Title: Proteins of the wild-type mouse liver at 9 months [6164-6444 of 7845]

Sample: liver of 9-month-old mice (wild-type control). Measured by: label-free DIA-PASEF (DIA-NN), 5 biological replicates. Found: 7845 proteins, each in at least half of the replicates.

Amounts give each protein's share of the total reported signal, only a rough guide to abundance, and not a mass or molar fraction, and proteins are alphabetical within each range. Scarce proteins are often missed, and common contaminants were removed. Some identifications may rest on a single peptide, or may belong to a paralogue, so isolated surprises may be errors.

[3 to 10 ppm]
* 1810009A15Rik, Uncharacterized protein
* 2700097O09Rik, RIKEN cDNA 2700097O09 gene
* 5730455P16Rik, Protein Njmu-R1
* Abl1, Tyrosine-protein kinase ABL1
* Adgrf5, Adhesion G protein-coupled receptor F5
* Aida, Axin interactor, dorsalization-associated protein
* Akap11, A kinase anchor protein 11
* Akap8l, A-kinase anchor protein 8-like
* Ankrd49, Ankyrin repeat domain-containing protein 49
* Anks4b, Ankyrin repeat and SAM domain-containing protein 4B
* Apobr, Apolipoprotein B receptor
* Arap3, Arf-GAP with Rho-GAP domain, ANK repeat and PH domain-containing protein 3
* Arhgap27, Rho GTPase-activating protein 27
* Arhgef5, Rho guanine nucleotide exchange factor 5
* Atf2, Cyclic AMP-dependent transcription factor ATF-2
* Atl1, Atlastin-1
* Atp11b, Phospholipid-transporting ATPase IF
* Atp6ap2, Renin receptor
* Bacc1, BPTF-associated chromatin complex component 1
* Baz1a, Bromodomain adjacent to zinc finger domain protein 1A
* Bcl9l, B-cell CLL/lymphoma 9-like protein
* Bloc1s2, Biogenesis of lysosome-related organelles complex 1 subunit 2
* Borcs7, BLOC-1-related complex subunit 7
* Bptf, Bromodomain PHD finger transcription factor
* Brd9, Bromodomain-containing protein 9
* Bud13, BUD13 homolog
* Calcrl, Calcitonin gene-related peptide type 1 receptor
* Cblb, E3 ubiquitin-protein ligase CBL-B
* Ccdc97, Coiled-coil domain-containing protein 97
* Cel, Bile salt-activated lipase
* Cep43, Centrosomal protein 43
* Ces1b, Carboxylic ester hydrolase
* Cetn2, Centrin-2
* Cfap20, Cilia- and flagella-associated protein 20
* Cfap65, Cilia- and flagella-associated protein 65
* Chtop, Chromatin target of PRMT1 protein
* Churc1, Protein Churchill
* Cldn1, Claudin-1
* Clec3b, Tetranectin
* Cmtm4, CKLF-like MARVEL transmembrane domain-containing protein 4
* Cnot4, CCR4-NOT transcription complex subunit 4
* Cnot6l, CCR4-NOT transcription complex subunit 6-like
* Col5a1, Collagen alpha-1(V) chain
* Ctnna2, Catenin alpha-2
* Ctrl, Peptidase S1 domain-containing protein
* Cutal, CutA divalent cation tolerance homolog-like
* Cyp2a22, Cytochrome P450
* Cyp2a4, Cytochrome P450 2A4
* Dennd2b, DENN domain-containing protein 2B
* Dnajc17, DnaJ homolog subfamily C member 17
* Dnajc4, DnaJ homolog subfamily C member 4
* Dnmt3a, DNA (cytosine-5)-methyltransferase 3A
* Dram2, DNA damage-regulated autophagy modulator protein 2
* Dtnb, Dystrobrevin beta
* Ebag9, Receptor-binding cancer antigen expressed on SiSo cells
* Ecd, Protein ecdysoneless homolog
* Elmo2, Engulfment and cell motility protein 2
* Emc9, ER membrane protein complex subunit 9
* Erg, Transcriptional regulator ERG
* Exosc8, Exosome complex component RRP43
* F7, Coagulation factor VII
* Fam185a, Protein FAM185A
* Fam20c, Extracellular serine/threonine protein kinase FAM20C
* Fam241a, Uncharacterized protein FAM241A
* Fam32a, Protein FAM32A
* Far1, Fatty acyl-CoA reductase 1
* Fbxl20, F-box/LRR-repeat protein 20
* Fbxl8, F-box/LRR-repeat protein 8
* Fbxo38, F-box only protein 38
* Fbxo9, F-box only protein 9
* Fes, Tyrosine-protein kinase Fes/Fps
* Fgd2, FYVE, RhoGEF and PH domain-containing protein 2
* Fgl1, Fibrinogen-like protein 1
* Fmnl3, Formin-like protein 3
* Frmd4b, FERM domain-containing protein 4B
* G3X9R9
* Gemin2, Gem-associated protein 2
* Gm55359, Predicted gene, 55359
* Gm7977, 14-3-3 protein
* Gmeb2, Glucocorticoid modulatory element-binding protein 2
* Gna12, Guanine nucleotide-binding protein subunit alpha-12
* Golph3, Golgi phosphoprotein 3
* Gtpbp3, 5-taurinomethyluridine-[tRNA] synthase subunit GTPB3, mitochondrial
* Haus6, HAUS augmin-like complex, subunit 6
* Hbq1b, Globin d1
* Hdac4, Histone deacetylase 4
* Heca, Hdc homolog, cell cycle regulator
* Herpud1, Homocysteine-responsive endoplasmic reticulum-resident ubiquitin-like domain member 1 protein
* Hira, Protein HIRA
* Hps5, BLOC-2 complex member HPS5
* Hps6, BLOC-2 complex member HPS6
* Ighv1-62-1, Immunoglobulin heavy variable 1-62-1
* Ighv10-3, Immunoglobulin heavy variable V10-3
* Igk, Igk protein
* Igkv3-5, Immunoglobulin kappa chain variable 3-5
* Inpp5k, Inositol polyphosphate 5-phosphatase K
* Ints2, Integrator complex subunit 2
* Ip6k1, Inositol hexakisphosphate kinase 1
* Irag2, Inositol 1,4,5-triphosphate receptor associated 2
* Irf9, Interferon regulatory factor 9
* Itih5, Inter-alpha-trypsin inhibitor heavy chain H5
* Jcad, Junctional cadherin 5-associated protein
* Kat8, Histone acetyltransferase KAT8
* Kcmf1, E3 ubiquitin-protein ligase KCMF1
* Kdelr1, ER lumen protein-retaining receptor 1
* Kel, Kell blood group glycoprotein homolog
* Kifc1, Kinesin-like protein KIFC1
* Klhdc8a, Kelch domain-containing protein 8A
* Kmt2b, Histone-lysine N-methyltransferase 2B
* Limd2, LIM domain-containing protein 2
* Llgl1, Lethal(2) giant larvae protein homolog 1
* Llph, Protein LLP homolog
* Lsm14b, Protein LSM14 homolog B
* Ltv1, Protein LTV1 homolog
* Lyrm2, LYR motif-containing protein 2
* Lyst, Lysosomal-trafficking regulator
* Manbal, Protein MANBAL
* Mapda, N6-Methyl-AMP deaminase
* Mark3, MAP/microtubule affinity-regulating kinase 3
* Masp1, Mannan-binding lectin serine protease 1
* Mdm2, E3 ubiquitin-protein ligase Mdm2
* Med1, Mediator of RNA polymerase II transcription subunit 1
* Met, Hepatocyte growth factor receptor
* Mettl1, tRNA (guanine-N(7)-)-methyltransferase
* Micu2, Calcium uptake protein 2, mitochondrial
* Mlip, Muscular LMNA-interacting protein
* Morf4l1, Mortality factor 4-like protein 1
* Mrm3, rRNA methyltransferase 3, mitochondrial
* Mrpl54, Large ribosomal subunit protein mL54
* Mtfmt, Methionyl-tRNA formyltransferase, mitochondrial
* Mtmr14, Phosphatidylinositol-3,5-bisphosphate 3-phosphatase MTMR14
* Mvb12a, Multivesicular body subunit 12A
* Myl6b, Myosin light chain 6B
* Nbeal1, Neurobeachin like 1
* Nckipsd, NCK-interacting protein with SH3 domain
* Nfx1, Transcriptional repressor NF-X1
* Noc3l, Nucleolar complex protein 3 homolog
* Nom1, Nucleolar MIF4G domain-containing protein 1
* Ntaq1, Protein N-terminal glutamine amidohydrolase
* Nusap1, Nucleolar and spindle-associated protein 1
* Ogfod2, 2-oxoglutarate and iron-dependent oxygenase domain-containing protein 2
* Pag1, Phosphoprotein associated with glycosphingolipid-enriched microdomains 1
* Pcid2, PCI domain-containing protein 2
* Pcmtd2, Protein-L-isoaspartate O-methyltransferase domain-containing protein 2
* Pdcd2, Programmed cell death protein 2
* Pdlim2, PDZ and LIM domain protein 2
* Pip4p1, Type 1 phosphatidylinositol 4,5-bisphosphate 4-phosphatase
* Plxna4, Plexin-A4
* Polr1e, DNA-directed RNA polymerase I subunit RPA49
* Polr1g, DNA-directed RNA polymerase I subunit RPA34
* Polr2h, DNA-directed RNA polymerases I, II, and III subunit RPABC3
* Polr2i, DNA-directed RNA polymerase II subunit RPB9
* Polr2j, DNA-directed RNA polymerase II subunit RPB11
* Ppan, Suppressor of SWI4 1 homolog
* Ppm1l, Protein phosphatase 1L
* Ppp3cb, Serine/threonine-protein phosphatase 2B catalytic subunit beta isoform
* Prim1, DNA primase small subunit
* Prkag2, 5'-AMP-activated protein kinase subunit gamma-2
* Pxk, PX domain-containing protein kinase-like protein
* Q0VG49, Uncharacterized protein C15orf61 homolog
* Q9D7E4, UPF0449 protein C19orf25 homolog
* Rab3a, Ras-related protein Rab-3A
* Rab3ip, Rab-3A-interacting protein
* Raet1d, Retinoic acid early-inducible protein 1-delta
* Ralgps2, Ras-specific guanine nucleotide-releasing factor RalGPS2
* Rasd1, Dexamethasone-induced Ras-related protein 1
* Rcbtb2, RCC1 and BTB domain-containing protein 2
* Rdh5, Retinol dehydrogenase 5
* Rexo4, RNA exonuclease 4
* Rhag, Ammonium transporter Rh type A
* Rnf149, E3 ubiquitin-protein ligase RNF149
* Rpf1, Ribosome production factor 1
* Rreb1, Ras-responsive element-binding protein 1
* Samsn1, SAM domain-containing protein SAMSN-1
* Scamp2, Secretory carrier-associated membrane protein 2
* Sema4d, Semaphorin-4D
* Septin5, Septin-5
* Septin6, Septin-6
* Sfr1, Swi5-dependent recombination DNA repair protein 1 homolog
* Shroom3, Protein Shroom3
* Sike1, Suppressor of IKBKE 1
* Slc22a23, Solute carrier family 22 member 23
* Slc25a19, Mitochondrial thiamine pyrophosphate carrier
* Slc25a37, Mitoferrin-1
* Slc35b4, Nucleotide sugar transporter SLC35B4
* Slc4a2, Anion exchange protein 2
* Smg7, Nonsense-mediated mRNA decay factor SMG7
* Smg9, Nonsense-mediated mRNA decay factor SMG9
* Smim15, Small integral membrane protein 15
* Smim26, Gene model 561, (NCBI)
* Snx33, Sorting nexin-33
* Sp3, Transcription factor Sp3
* Srek1, Splicing regulatory glutamine/lysine-rich protein 1
* Sumo3, Small ubiquitin-related modifier 3
* Synm, Synemin
* Tab1, TGF-beta-activated kinase 1 and MAP3K7-binding protein 1
* Tab2, TGF-beta-activated kinase 1 and MAP3K7-binding protein 2
* Tcf20, Transcription factor 20
* Telo2, Telomere length regulation protein TEL2 homolog
* Terf2, Telomeric repeat-binding factor 2
* Tmcc2, Transmembrane and coiled-coil domains protein 2
* Tmcc3, Transmembrane and coiled-coil domain protein 3
* Tmem161a, Transmembrane protein 161A
* Tmem230, Transmembrane protein 230
* Tmem62, Transmembrane protein 62
* Tmem63b, Mechanosensitive cation channel TMEM63B
* Tmem65, Transmembrane protein 65
* Tmem82, Transmembrane protein 82
* Tmem87b, Transmembrane protein 87B
* Tor3a, Torsin-3A
* Tpd52l1, Tumor protein D53
* Trappc13, Trafficking protein particle complex subunit 13
* Trim54, Tripartite motif-containing protein 54
* Trpm6, Transient receptor potential cation channel subfamily M member 6
* Tsc1, Hamartin
* Tspan14, Tetraspanin-14
* Tspan15, Tetraspanin-15
* Tubgcp4, Gamma-tubulin complex component 4
* Ubap1, Ubiquitin-associated protein 1
* Uchl1, Ubiquitin carboxyl-terminal hydrolase isozyme L1
* Ulk1, Serine/threonine-protein kinase ULK1
* Usp34, Ubiquitin carboxyl-terminal hydrolase 34
* Utp25, U3 small nucleolar RNA-associated protein 25 homolog
* Vhl, von Hippel-Lindau disease tumor suppressor
* Vps37a, Vacuolar protein sorting-associated protein 37A
* Xpc, DNA repair protein complementing XP-C cells homolog
* Yif1b, Protein YIF1B
* Yod1, Ubiquitin thioesterase OTU1
* Zc3hc1, Zinc finger C3HC-type protein 1
* Zfyve21, Zinc finger FYVE domain-containing protein 21
* Zfyve26, Zinc finger FYVE domain-containing protein 26
* Zhx1, Zinc fingers and homeoboxes protein 1
* Zswim8, Zinc finger SWIM domain-containing protein 8
* Zyg11b, Protein zyg-11 homolog B

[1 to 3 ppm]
* Accs, 1-aminocyclopropane-1-carboxylate synthase-like protein 1
* Agap3, Arf-GAP with GTPase, ANK repeat and PH domain-containing protein 3
* Armc6, Armadillo repeat-containing protein 6
* Axl, Tyrosine-protein kinase receptor UFO
* Cdc42bpa, Serine/threonine-protein kinase MRCK alpha
* Cdc42bpg, Serine/threonine-protein kinase MRCK gamma
* Chmp6, Charged multivesicular body protein 6
* Ddo, D-aspartate oxidase
* Ddx10, Probable ATP-dependent RNA helicase DDX10
* Eif4ebp1, Eukaryotic translation initiation factor 4E-binding protein 1
* Entpd8, Ectonucleoside triphosphate diphosphohydrolase 8
* Fcrl5, Fc receptor-like protein 5
* Fez2, Fasciculation and elongation protein zeta-2
* Gpatch1, G patch domain-containing protein 1
* Gpatch11, G patch domain-containing protein 11
* Gpr89, Golgi pH regulator
* Hdgfl3, Hepatoma-derived growth factor-related protein 3
* Ier3ip1, Immediate early response 3-interacting protein 1
* Igkv4-57-1, Immunoglobulin kappa variable 4-57-1
* Klhl25, Kelch-like protein 25
* Micall2, MICAL-like protein 2
* Mpp7, MAGUK p55 subfamily member 7
* Mterf4, Transcription termination factor 4, mitochondrial
* Myl10, Myosin, light chain 10, regulatory
* Myo5a, Unconventional myosin-Va
* Nacc1, Nucleus accumbens-associated protein 1
* Ncoa4, Nuclear receptor coactivator 4
* Nf1, Neurofibromin
* Ngdn, Neuroguidin
* Nrbp2, Nuclear receptor-binding protein 2
* Pan3, PAN2-PAN3 deadenylation complex subunit Pan3
* Phospho2, Pyridoxal phosphate phosphatase PHOSPHO2
* Pogz, Pogo transposable element with ZNF domain
* Polr3c, DNA-directed RNA polymerase III subunit RPC3
* Pop4, Ribonuclease P protein subunit p29
* Prss34, Mast cell protease-11
* Pusl1, tRNA pseudouridine synthase-like 1
* Q8C6Y2, Amino acid permease/ SLC12A domain-containing protein
* Selenoh, Selenoprotein H
* Soat1, Sterol O-acyltransferase 1
* St3gal4, CMP-N-acetylneuraminate-beta-galactosamide-alpha-2,3-sialyltransferase 4
* St6gal1, Beta-galactoside alpha-2,6-sialyltransferase 1
* Stn1, CST complex subunit STN1
* Tgfbr2, TGF-beta receptor type-2
* Uqcc6, Ubiquinol-cytochrome c reductase complex assembly factor 6
* Wdr59, GATOR2 complex protein WDR59
* Znf800, Zinc finger protein 800